== Bin2 (Bridging integrator 2) in Rattus norvegicus ==

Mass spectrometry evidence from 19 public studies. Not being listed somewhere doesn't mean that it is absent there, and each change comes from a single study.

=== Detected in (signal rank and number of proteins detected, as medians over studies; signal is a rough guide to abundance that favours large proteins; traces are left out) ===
  blood | rank 160 of 1400 (1 study)
  NR8383 cells | rank 400 of 3700 (2 studies, 380 to 420)
  NR8383 macrophages | rank 360 of 1300 (1 study)
  spermatids | rank 670 of 4200 (1 study)
  spleen | rank 600 of 2600 (1 study)
  spermatocytes | rank 880 of 4300 (1 study)
  thymus | rank 970 of 3800 (1 study)
  left atrium | rank 1700 of 5600 (1 study)
  lung | rank 1700 of 5100 (3 studies, 1400 to 2200)
  right atrium | rank 2000 of 5700 (1 study)
  right ventricle | rank 2100 of 5300 (1 study)
  lateral septum | rank 2100 of 3800 (1 study)
  testis | rank 1900 of 2900 (3 studies, 1600 to 3300)
  neurointermediate lobe of pituitary | rank 3300 of 7400 (2 studies, 3200 to 3400)
  left ventricle | rank 2800 of 5400 (1 study)
  heart | rank 2900 of 5400 (2 studies, 2800 to 2900)

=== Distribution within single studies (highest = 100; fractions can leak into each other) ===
  spleen 100, lung 17, testis 14
  lung 100, testis 57, kidney 13

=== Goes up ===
  MCAO with 7 days reperfusion vs sham, in right cerebral cortex of adult rats: 2.3-fold (n=4)
  MCAO with 14 days reperfusion vs sham, in right cerebral cortex of adult rats: 1.7-fold (n=4)
  NHE6 knockout vs wild type, in hippocampus of 8.5-month-old male rats: 1.6-fold (n=7)
  3 h after oleic acid vs before treatment, in lung tissue of rats: 1.5-fold (n=3)

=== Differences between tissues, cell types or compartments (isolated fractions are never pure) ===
  defect callus with scaffold vs contralateral bone, non-diabetic rats, 21 days, in femoral bone tissue of rats: 1.7-fold lower (n=4)
  defect callus with scaffold vs contralateral bone, diabetic rats, 21 days, in femoral bone tissue of rats: 1.7-fold lower (n=4)
  lung vs kidney, in Rattus norvegicus: 7.3-fold higher (n=4)